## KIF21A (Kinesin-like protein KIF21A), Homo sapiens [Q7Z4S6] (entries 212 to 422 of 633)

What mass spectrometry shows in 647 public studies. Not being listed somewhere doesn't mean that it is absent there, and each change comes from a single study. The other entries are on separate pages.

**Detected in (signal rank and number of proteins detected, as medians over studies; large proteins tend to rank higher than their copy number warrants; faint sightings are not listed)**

paraganglioma: #2000 of 3500 (1 study)
MCF-7 cells: #2700 of 6400 (18 studies, middle half 1800 to 3500)
trophectoderm-like cells: #3100 of 8600 (1 study)
pancreas: #2600 of 6200 (3 studies, 2600 to 3800)
HCT116 cells: #2600 of 6000 (25 studies, middle half 2000 to 2800)
SW1990 cells: #2800 of 7000 (1 study)
A375 cells: #2800 of 6800 (5 studies, 940 to 3900)
right atrium: #2400 of 5200 (2 studies, 2000 to 2900)
KM12 cells: #2500 of 5500 (2 studies, 1900 to 3200)
A549-ACE2 cells: #2600 of 5700 (3 studies, 960 to 3400)
sperm: #2800 of 6800 (2 studies, 1300 to 4300)
brainstem organoids: #1900 of 3000 (1 study)
induced pluripotent stem cells: #3000 of 7700 (14 studies, middle half 2000 to 3800)
HEK293T cells: #2700 of 6300 (22 studies, middle half 2300 to 3900)
Flp-In T-REx 293 cells: #3100 of 8300 (1 study)
ventricular zone: #1800 of 2600 (1 study)
AMO-1 cells: #2200 of 3900 (2 studies, 1200 to 3200)
PANC-1 cells: #2900 of 7200 (4 studies, 770 to 4600)
OPM-2 cells: #3100 of 8100 (1 study)
bronchoalveolar lavage fluid: #2400 of 4600 (1 study)
T cells: #2300 of 4400 (3 studies, 1300 to 2400)
A549-ACE2 cells (Homo sapiens with Severe acute respiratory syndrome-related coronavirus): #2600 of 5700 (1 study)
pancreatic islets: #2400 of 4700 (3 studies, 2000 to 3200)
WM239A cells: #3000 of 7100 (1 study)
colon mucosa: #2500 of 4900 (1 study)
H1944 cells: #1800 of 2700 (1 study)
telencephalic organoids: #2700 of 5900 (1 study)
KYSE-270 cells: #3300 of 8300 (1 study)
RPE1 cells: #2000 of 3000 (1 study)
patient-derived tumoroids: #3000 of 6600 (1 study)
metastatic pancreatic ductal adenocarcinoma tumor: #3000 of 7000 (1 study)
A549-ACE2 cells (Homo sapiens with Severe acute respiratory syndrome coronavirus 2): #2700 of 5700 (3 studies, 870 to 3500)
bladder cancer cell lines: #2500 of 4900 (1 study)
low-grade serous ovarian carcinoma cell lines: #2700 of 5500 (1 study)
osteosarcoma cells: #3100 of 7100 (1 study)
glioma stem cells: #3400 of 8500 (2 studies, 2300 to 4500)
IGROV1 cells: #2700 of 5200 (1 study)
NCI-H1975 cells: #3400 of 7900 (1 study)
T47D cells: #2800 of 5600 (5 studies, 2500 to 4100)
HEK293 cells: #3200 of 7000 (29 studies, middle half 2200 to 3900)
SK-BR-3 cells: #2800 of 5600 (3 studies, 1000 to 3200)
breast: #2900 of 5900 (1 study)
OMM2.5 cells: #2200 of 3400 (1 study)
A549 cells (Homo sapiens with Human adenovirus C serotype 5): #2900 of 5600 (1 study)
iPSC-derived cardiac cells: #3200 of 6800 (1 study)
tumor: #3000 of 6200 (1 study)
MNT-1 cells: #2900 of 5800 (2 studies, 1900 to 3900)
low-grade serous ovarian cancer cells: #2200 of 3400 (1 study)
vertebra: #2900 of 5700 (1 study)
organotypic epidermis: #3200 of 6700 (1 study)
Kasumi-1 cells: #2800 of 5000 (2 studies, 2300 to 3200)
HLE-B3 cells: #2700 of 4600 (1 study)
K562 cells: #3200 of 6500 (18 studies, middle half 2400 to 4000)
BT-474 cells: #3000 of 5800 (4 studies, 1200 to 3800)
ERα-CALUX cells: #2700 of 4700 (1 study)
NCI-H2030 cells: #2900 of 5600 (2 studies, 2700 to 3200)
HepG2 cells: #3400 of 7700 (13 studies, middle half 3000 to 3800)
right atrial appendage: #2500 of 3900 (1 study)
U-87 MG cells: #3400 of 7400 (1 study)
Calu-3 cells (Homo sapiens with Severe acute respiratory syndrome coronavirus 2): #3400 of 7400 (2 studies, 3300 to 3600)
granulosa cells: #2900 of 5200 (2 studies)
craniopharyngioma: #2400 of 3600 (1 study)
Ewing sarcoma xenograft tumors (Homo sapiens with Mus musculus): #3000 of 5600 (1 study)
LP-1 cells: #3600 of 8100 (1 study)
PC-3 cells: #3500 of 7500 (4 studies, 2600 to 5600)
iPSC-derived cardiomyocytes: #3800 of 8600 (2 studies, 3600 to 4000)
MIA PaCa-2 cells: #3400 of 7000 (3 studies, 970 to 5900)
LNCaP cells: #3300 of 6400 (4 studies, 2200 to 5700)
bronchial epithelial cells: #3000 of 5500 (1 study)
liver spheroids: #3200 of 5900 (1 study)
BT-20 cells: #3700 of 8100 (1 study)
iPSC-derived astrocytes (Homo sapiens with JC polyomavirus): #3600 of 7600 (1 study)
urothelial tumoroids: #2500 of 3800 (1 study)
lung: #4100 of 9800 (2 studies, 3100 to 5100)
hepatocytes: #3000 of 5200 (1 study)
lentoid bodies: #3900 of 8700 (1 study)
kidney organoids: #2700 of 4200 (1 study)
LS174T cells: #3200 of 6000 (1 study)
MM.1S cells: #3500 of 6900 (4 studies, 920 to 4500)
trophoblast stem cells: #2800 of 4400 (1 study)
N/TERT keratinocytes: #2900 of 4700 (1 study)
KM12C cells: #3400 of 6800 (1 study)
melanoma cells: #3600 of 7400 (1 study)
THP-1 macrophages (Homo sapiens with Vaccinia virus): #3600 of 7200 (1 study)
OVCAR-3 cells: #4000 of 8700 (2 studies, 3900 to 4000)
bronchial epithelial cells (Homo sapiens with Severe acute respiratory syndrome-related coronavirus): #3200 of 5400 (1 study)
H9 embryonic stem cells: #2900 of 4600 (1 study)
THP-1 macrophages: #3600 of 7100 (1 study)
giant cell tumor of bone cells: #3600 of 7000 (1 study)
left atrium: #3100 of 5300 (1 study)
OCI-AML5 cells: #3300 of 5900 (1 study)
Flp-In 293 cells: #3800 of 7700 (1 study)
KM12SM cells: #3600 of 6700 (1 study)
SCC13 cells: #2900 of 4400 (1 study)
OECM-1 cells: #3600 of 6700 (1 study)
nasal mucosa: #2800 of 4000 (1 study)
bronchial epithelial cells (Homo sapiens with Severe acute respiratory syndrome coronavirus 2): #3200 of 5400 (1 study)
medulloblastoma tumor: #4000 of 8300 (1 study)
MCF10A cells: #3700 of 7300 (4 studies, 3100 to 4300)
OE33 cells: #3200 of 5500 (1 study)
H1299 cells: #3800 of 7500 (2 studies, 3200 to 4400)
GAMG cells: #3700 of 7000 (2 studies, 3400 to 4000)
pancreatic cancer cells: #3700 of 7000 (2 studies, 3500 to 3900)
keratinocytes: #2800 of 4000 (3 studies, 890 to 3300)
Calu-3 cells: #3800 of 7400 (1 study)
kidney: #3500 of 6400 (1 study)
induced hepatocytes: #3400 of 5900 (1 study)
AGS cells: #3600 of 6400 (2 studies, 2300 to 4800)
left ventricle: #3500 of 6100 (2 studies, 3100 to 3800)
VCaP cells: #3700 of 7100 (1 study)
HEL cells: #3300 of 5500 (1 study)
1321N1 cells: #4700 of 11000 (1 study)
colon cancer cells: #3500 of 6100 (1 study)
gastric cancer cell lines: #3900 of 7500 (1 study)
liver: #3200 of 5100 (5 studies, 1900 to 4300)
HMy2.C1R cells: #4000 of 7700 (1 study)
HK-2 cells (Homo sapiens with Severe acute respiratory syndrome coronavirus 2): #3000 of 4300 (1 study)
prostate cancer cells: #4100 of 8400 (2 studies, 3800 to 4500)
colon: #3000 of 4400 (3 studies, 470 to 4300)
MDA-MB-231 cells: #3700 of 6500 (10 studies, middle half 3400 to 4000)
iPSC-derived cardioids: #3100 of 4600 (1 study)
HFFF-TERT fibroblasts (Homo sapiens with Human betaherpesvirus 5): #4100 of 7800 (1 study)
VL-17A cells: #3600 of 6100 (1 study)
Hs 578T cells: #3500 of 5500 (1 study)
foreskin fibroblasts: #4000 of 7200 (1 study)
HT-29 cells: #4300 of 8300 (4 studies, 600 to 4900)
HEK293 Flp-In cells: #4300 of 8400 (1 study)
blastocyst: #3600 of 5800 (1 study)
head and neck squamous cell carcinoma tumor: #4500 of 9200 (1 study)
EGI-1 cells: #3600 of 5800 (1 study)
MOLM-13 cells: #3800 of 6600 (2 studies, 2000 to 5600)
BT-549 cells: #3300 of 4800 (1 study)
HL-60 cells: #3500 of 5500 (2 studies, 3100 to 4000)
SK-MEL-147 cells: #4200 of 8000 (1 study)
exocrine pancreas: #3600 of 5800 (2 studies, 3200 to 4000)
T24 cells: #4300 of 7700 (2 studies, 3500 to 5000)
A549 cells (Homo sapiens with Influenza B virus): #3500 of 5300 (1 study)
SKM-1 cells: #3800 of 6000 (1 study)
HAP1 cells: #4200 of 7400 (6 studies, 2200 to 5800)
HT-1080 cells: #4500 of 8500 (2 studies)
A431 cells: #4400 of 8000 (2 studies, 3100 to 5600)
SIG-M5 cells: #3800 of 5800 (1 study)
H460 cells: #4000 of 6500 (1 study)
colorectal cancer organoids: #3900 of 6300 (2 studies, 3600 to 4300)
cardiac organoids: #4000 of 6600 (1 study)
luminal progenitor cells: #3800 of 5800 (1 study)
NALM-6 cells: #4500 of 8100 (1 study)
colorectal tumor: #4500 of 8000 (2 studies, 3700 to 5300)
exocrine pancreas parenchyma: #3900 of 5900 (1 study)
LPS141 cells: #4600 of 8200 (1 study)
GP2d cells: #4000 of 6200 (1 study)
DU145 cells: #4000 of 6200 (2 studies, 3900 to 4100)
pancreatic tumor: #4600 of 8200 (2 studies, 4400 to 4800)
myocardium: #3900 of 6000 (1 study)
SW1463 cells: #4800 of 8600 (1 study)
Jurkat cells: #4500 of 7500 (4 studies, 3800 to 5000)
OV231 cells: #4400 of 7200 (1 study)
bone marrow mesenchymal stem cells: #4300 of 7100 (1 study)
MV4-11 cells: #4000 of 6000 (1 study)
hTERT RPE-1 cells: #4600 of 7800 (2 studies, 4100 to 5000)
HFFF2 cells (Homo sapiens with Human betaherpesvirus 5): #4300 of 6800 (1 study)
Mono-Mac-6 cells: #4000 of 6000 (1 study)
THP-1 cells: #4100 of 6100 (3 studies, 1000 to 4900)
cancer-associated fibroblasts: #4200 of 6400 (1 study)
transplanted colon organoids: #4300 of 6700 (1 study)
dermal microvascular endothelial cells: #4300 of 6700 (2 studies, 4200 to 4500)
BLM cells: #4700 of 7700 (1 study)
breast tumor: #4400 of 6700 (1 study)
placenta barrier model: #4500 of 7200 (1 study)
PEO1 cells: #4200 of 6300 (1 study)
iPSC-derived microglia: #4300 of 6500 (1 study)
ovarian tumor: #4900 of 8100 (2 studies, 4400 to 5400)
SK-MEL-2 cells: #4400 of 6600 (1 study)
MelJuSo cells: #4500 of 6700 (1 study)
mammary xenograft tumor (Homo sapiens with Mus musculus): #5000 of 8300 (1 study)
prostate cancer organoids: #4700 of 7100 (1 study)
articular chondrocytes: #4700 of 7200 (1 study)
SEM cells: #5100 of 8100 (1 study)
colon goblet cells: #4600 of 6800 (1 study)
ARPE-19 cells: #5100 of 8300 (1 study)
osteoblasts: #4800 of 7100 (1 study)
MD55A3 cells: #5000 of 7700 (1 study)
skin organoid epidermis: #4800 of 7100 (1 study)
NCI-H660 cells: #5600 of 9500 (1 study)
EBC-1 cells: #4900 of 7100 (1 study)
valve interstitial cells: #5000 of 7600 (1 study)
Ewing sarcoma cells: #5000 of 7300 (1 study)
H441 cells: #5200 of 7600 (1 study)
T-ALL cells: #5200 of 7500 (1 study)

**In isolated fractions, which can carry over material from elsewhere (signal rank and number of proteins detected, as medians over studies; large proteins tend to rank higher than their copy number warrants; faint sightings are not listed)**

angular gyrus, sarkosyl-insoluble fraction: #180 of 7500 (1 study)
cerebral cortex, insoluble fraction: #94 of 1200 (1 study)
cerebral cortex, sarkosyl-insoluble fraction: #130 of 1800 (1 study)
cerebral cortex, synaptoneurosomes: #230 of 5400 (1 study)
Huh7 cells, cytoplasm: #240 of 5700 (1 study)
spinal cord, synaptoneurosomes: #320 of 5500 (1 study)
brain, sarkosyl-insoluble fraction: #230 of 2500 (1 study)
angular gyrus, Sarkosyl-soluble fraction: #370 of 4000 (1 study)
SH-SY5Y cells, mitochondria: #390 of 3000 (1 study)
spinal cord, insoluble fraction: #200 of 690 (1 study)
frontal cortex, sarkosyl-insoluble fraction: #380 of 2100 (1 study)
hippocampus, extracellular vesicles: #260 of 870 (1 study)
iPSC-derived cortical neurons, insoluble fraction: #500 of 3200 (1 study)
cingulate gyrus, sarkosyl-insoluble fraction: #320 of 1100 (1 study)
substantia nigra pars compacta, neuromelanin granules: #340 of 1200 (1 study)
fetal cortex cerebroids, soluble ECM fraction: #570 of 2800 (1 study)
middle frontal gyrus, membranes: #440 of 1700 (1 study)
brain white matter, myelin: #800 of 4600 (1 study)
iPSC-derived motor neurons, synaptosomes: #740 of 3300 (1 study)
seminal plasma, extracellular vesicles: #670 of 2200 (1 study)
H1299 cells, nuclear inclusions: #860 of 3300 (1 study)
virions (Zaire ebolavirus with Homo sapiens): #890 of 3300 (1 study)